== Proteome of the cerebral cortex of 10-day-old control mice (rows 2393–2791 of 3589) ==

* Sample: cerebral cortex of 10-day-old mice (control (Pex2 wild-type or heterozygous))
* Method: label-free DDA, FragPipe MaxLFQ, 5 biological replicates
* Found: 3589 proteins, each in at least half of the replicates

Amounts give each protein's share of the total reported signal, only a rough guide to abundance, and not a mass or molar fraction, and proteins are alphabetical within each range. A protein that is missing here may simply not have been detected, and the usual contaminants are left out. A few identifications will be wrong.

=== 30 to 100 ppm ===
gene	protein_id
Actn2	Q9JI91
Adam11	Q9R1V4
Adcy5	P84309
Adgrb1	Q3UHD1
Afap1	Q80YS6
Aldh18a1	Q9Z110
Ampd2	Q9DBT5
Ankfy1	Q810B6
Ankmy2	Q3TPE9
Ap3s2	Q8BSZ2
Apba2	P98084
Arfgef1	G3X9K3
Arhgap26	Q6ZQ82
Arl15	Q8BGR6
Armc8	Q9DBR3
Armcx3	Q8BHS6
Asap1	Q9QWY8
Asph	Q8BSY0
Atl2	Q6PA06
Atp13a1	Q9EPE9
Bag1	Q60739
Bcap31	Q61335
Bcas2	Q9D287
Bckdha	P50136
Bcl11a	Q9QYE3
Bles03	Q8VD62
Bpgm	P15327
Braf	P28028
Btbd8	D3YUB6
C3	P01027
Camsap1	A2AHC3
Ccdc124	Q9D8X2
Ccdc136	Q3TVA9
Ccdc47	Q9D024
Ccs	Q9WU84
Cfdp1	O88271
Chm	Q9QXG2
Chmp2b	Q8BJF9
Chmp3	Q9CQ10
Chmp6	P0C0A3
Chn1	Q91V57
Chrm1	P12657
Ciao2b	Q9D187
Clpb	Q60649
Cluh	Q5SW19
Cnr1	P47746
Cntnap1	O54991
Cops7b	Q8BV13
Coro7	Q9D2V7
Cpne7	Q0VE82
Crat	P47934
Creld1	Q91XD7
Cryl1	Q99KP3
Ctsa	P16675
Dagla	Q6WQJ1
Dcc	P70211
Ddx39a	Q8VDW0
Dgkh	D3YXJ0
Diaph1	O08808
Dock3	Q8CIQ7
Dpp8	Q80YA7
Eif2b1	Q99LC8
Eml1	Q05BC3
Epha5	Q60629
Faah	O08914
Faf1	P54731
FAM120A	Q6A0A9
Fam171a2	A2A699
Fgb	Q8K0E8
Frmd4a	Q8BIE6
Gaa	P70699
Gak	Q99KY4
Gar1	Q9CY66
Gcdh	Q60759
Gfm1	Q8K0D5
Gmds	Q8K0C9
Gng3	P63216
Gnpda1	O88958
Gpc4	P51655
Grm1	P97772
Gspt2	Q149F3
Gtf2f1	Q3THK3
Habp4	Q9JKS5
Hcn1	O88704
Hddc3	Q9D114
Hint3	Q9CPS6
Hmgcs2	P54869
Hsdl2	Q2TPA8
Hspa13	Q8BM72
Igbp1	Q61249
Ipo4	Q8VI75
Ipo9	Q91YE6
Itpka	Q8R071
Itpr1	P11881
Kbtbd11	Q8BNW9
Kcnd2	Q9Z0V2
Kifc2	O08672
Kpna4	O35343
Larp1	Q6ZQ58
Lclat1	Q3UN02
Ldb1	P70662
Letmd1	Q924L1
Lmtk3	Q5XJV6
Magi2	Q9WVQ1
Mapk8ip3	Q9ESN9
Mark1	Q8VHJ5
Matn4	O89029
Mccc1	Q99MR8
Me2	Q99KE1
Memo1	Q91VH6
Mia3	Q8BI84
Micu3	Q9CTY5
Mif	P34884
Mink1	Q9JM52
Mprip	P97434
Mrpl19	Q9D338
Mrpl37	Q921S7
Mrpl41	Q9CQN7
Mrps24	Q9CQV5
Mtap	Q9CQ65
Mtfp1	Q9CRB8
Mtmr2	Q9Z2D1
Mvk	Q9R008
Myh14	Q6URW6
Myo6	Q64331
Naa10	Q9QY36
Naa35	Q6PHQ8
Naa50	Q6PGB6
Ncbp1	Q3UYV9
Nedd4l	Q8CFI0
Nit1	Q8VDK1
Nnt	Q61941
Nrbp1	Q99J45
Nsun2	Q1HFZ0
Nucb2	P81117
Nudt16l1	Q8VHN8
Nudt9	Q8BVU5
Nup93	Q8BJ71
Nyap2	Q8BM65
Pcdh19	Q80TF3
Pcyt2	Q922E4
Pde1a	Q61481
Pelo	Q80X73
Pex5	O09012
Pex5l	Q8C437
Pgm3	Q9CYR6
Pitrm1	Q8K411
Plxna2	P70207
Polr2b	Q8CFI7
Ppil1	Q9D0W5
Ppp1r12a	Q9DBR7
Prkaa2	Q8BRK8
Prkab2	Q6PAM0
Prps2	Q9CS42
Prrc2c	Q3TLH4
Ptgr3	Q8BGC4
Ptpn1	P35821
Ptpn9	O35239
Ptpra	P18052
Ptprn2	P80560
Rab11fip5	Q8R361
Rab8a	P55258
Ranbp2	Q9ERU9
Rapgef2	Q8CHG7
Rdh11	Q9QYF1
Rdh14	Q9ERI6
Reps1	O54916
Ric8a	Q3TIR3
Rida	P52760
Rnpep	Q8VCT3
Rock2	P70336
Rpa2	Q62193
Rragb	Q6NTA4
Sbds	P70122
Scg3	P47867
Scn3b	Q8BHK2
Sec11a	Q9R0P6
Sema7a	Q9QUR8
Setd3	Q91WC0
Sf3b5	Q923D4
Sgtb	Q8VD33
Shank1	D3YZU1
Sigmar1	O55242
Slc27a1	Q60714
Slc4a1	P04919
Smarca2	Q6DIC0
Smarcb1	Q9Z0H3
Smarce1	O54941
Snph	Q80U23
Snx17	Q8BVL3
Snx5	Q9D8U8
Sorbs1	Q62417
Spag7	Q7TNE3
Spats2l	Q91WJ7
Spon1	Q8VCC9
Srp54	P14576
Srsf6	Q3TWW8
Ssbp1	Q9CYR0
Stoml2	Q99JB2
Strip1	Q8C079
Stxbp6	Q8R3T5
Syt11	Q9R0N3
Taok2	Q6ZQ29
Tax1bp3	Q9DBG9
Tmem30a	Q8VEK0
Tmx3	Q8BXZ1
Tomm34	Q9CYG7
Trappc4	Q9ES56
Trim67	Q505D9
Trim9	Q8C7M3
Ttc9b	Q9D6E4
Ttl	P38585
Tuba1b	P05213
Ube2e2	Q91W82
Ube4b	Q9ES00
Unc13a	Q4KUS2
Urod	P70697
Usp24	B1AY13
Vamp4	O70480
Vamp7	P70280
Wdr26	Q8C6G8
Wdr44	Q6NVE8
Wdr54	Q9R0D8
Xpot	Q9CRT8

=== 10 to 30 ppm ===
gene_name	accession
Acads	Q07417
Acbd3	Q8BMP6
Adrm1	Q9JKV1
Agps	Q8C0I1
Aldh1a1	P24549
Aldh1l2	Q8K009
Ampd3	O08739
Anxa1	P10107
Arhgap39	P59281
Arih1	Q9Z1K5
Armc1	Q9D7A8
Arvcf	P98203
Asap2	Q7SIG6
Atg7	Q9D906
Atp2c1	Q80XR2
Bcl7a	Q9CXE2
Bcr	Q6PAJ1
Birc6	O88738
Brcc3	P46737
Brinp1	Q920P3
Brsk2	Q69Z98
Cacna2d2	Q6PHS9
Cacnb4	Q8R0S4
Cc2d1a	Q8K1A6
Ccdc22	Q9JIG7
Ccdc50	Q810U5
Cdh11	P55288
Celf1	P28659
Cfap36	Q8C6E0
Chmp7	Q8R1T1
Clcn3	P51791
Clybl	Q8R4N0
Cnot11	Q9CWN7
Cntn2	Q61330
Commd2	Q8BXC6
Commd3	Q63829
Coq9	Q8K1Z0
Cpped1	Q8BFS6
Crabp1	P62965
Cyb5r1	Q9DB73
Cyfip1	Q7TMB8
Dbt	P53395
Ddx46	Q569Z5
Dgkz	Q80UP3
Dhodh	O35435
Dhx30	Q99PU8
Dhx36	Q8VHK9
Diras1	Q91Z61
Dis3l2	Q8CI75
Dnajc3	Q91YW3
Dner	Q8JZM4
Dock4	P59764
Dock9	Q8BIK4
Dus3l	Q91XI1
Efnb3	O35393
Eif2b2	Q99LD9
Elmod1	Q3V1U8
Elp2	Q91WG4
Eps8	Q08509
Exoc6b	A6H5Z3
Fam162a	Q9D6U8
Fbxo3	Q9DC63
Fbxo41	Q6NS60
Fnbp1	Q80TY0
Fsip2	A2ARZ3
Fyttd1	Q91Z49
Gfra2	O08842
Ggct	Q9D7X8
Ghitm	Q91VC9
Gmpr	Q9DCZ1
Golga3	P55937
Gria4	Q9Z2W8
Gyg1	Q9R062
Hdgfl2	Q3UMU9
Hecw1	Q8K4P8
Iscu	Q9D7P6
Itgav	P43406
Kit	P05532
Lig3	P97386
Llgl1	Q80Y17
Lman2l	P59481
Lrrc40	Q9CRC8
Lss	Q8BLN5
Luc7l3	Q5SUF2
Lysmd1	Q9D0E3
Mag	P20917
Maged1	Q9QYH6
Magi1	Q6RHR9
Mecr	Q9DCS3
Mrpl38	Q8K2M0
Mrps16	Q9CPX7
Mrps23	Q8VE22
Mrps9	Q9D7N3
Mtss2	Q6P9S0
Mycbp2	Q7TPH6
Naga	Q9QWR8
Nck2	O55033
Ndufa8	Q9DCJ5
Nes	Q6P5H2
Nisch	Q80TM9
Nop58	Q6DFW4
Nsg2	P47759
Nt5c2	Q3V1L4
Nudcd2	Q9CQ48
Nufip2	Q5F2E7
Nwd2	Q6P5U7
Osbpl10	S4R1M9
Oxa1l	Q8BGA9
Pde4d	Q01063
Pdk3	Q922H2
Pex19	Q8VCI5
Pfas	Q5SUR0
Pfkfb2	P70265
Pgm2	Q7TSV4
Pik3r1	P26450
Plxnd1	Q3UH93
Pmm2	Q9Z2M7
Pmpca	Q9DC61
Poldip2	Q91VA6
Poldip3	Q8BG81
Polr2h	Q923G2
Ppp6r3	Q922D4
Preb	Q9WUQ2
Ptk2	P34152
Ptp4a2	O70274
Ptpn23	Q6PB44
Pym1	Q8CHP5
Rab15	Q8K386
Rab27b	Q99P58
Rad23a	P54726
Ralgapb	Q8BQZ4
Rbm12	Q8R4X3
Rcc1	Q8VE37
Rhog	P84096
Rptor	Q8K4Q0
Sdhd	Q9CXV1
Sec14l2	Q99J08
Serpina1a	P07758
Sez6	Q7TSK2
Slc25a25	A2ASZ8
Slc2a13	Q3UHK1
Smap	Q9R0P4
Snrpd1	P62315
Snw1	Q9CSN1
Srpra	Q9DBG7
Stk39	Q9Z1W9
Stx6	Q9JKK1
Supt16h	Q920B9
Supt5h	O55201
Synrg	Q5SV85
Tacc1	Q6Y685
Tbrg4	Q91YM4
Tecpr1	Q80VP0
Tenm2	Q9WTS5
Tm9sf2	P58021
Tmed4	Q8R1V4
Tmem132a	Q922P8
Tnpo3	Q6P2B1
Trappc6b	Q9D289
Trp53i11	Q4QQM4
Ttc19	Q8CC21
Ttc7b	E9Q6P5
Ttyh1	Q9D3A9
Uap1	Q91YN5
Ube2j1	Q9JJZ4
Ube4a	E9Q735
Umps	P13439
Usp10	P52479
Vps36	Q91XD6
Vps37c	Q8R105
Vps8	Q0P5W1
Wasf3	Q8VHI6
Xpo5	Q924C1
Xpo7	Q9EPK7
Zmpste24	Q80W54